== Sus scrofa SNAP25 Multifunctional fusion protein ==

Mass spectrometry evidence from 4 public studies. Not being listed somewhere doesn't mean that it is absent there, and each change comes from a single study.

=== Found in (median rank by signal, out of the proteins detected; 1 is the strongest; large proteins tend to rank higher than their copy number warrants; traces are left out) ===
caudate nucleus: no. 100 of 5100 (1 study)
cerebral cortex: no. 140 of 4600 (1 study)
pituitary gland: no. 1100 of 6400 (1 study)
anterior pituitary cells: no. 2900 of 6400 (1 study)
pancreas: no. 4600 of 6900 (1 study)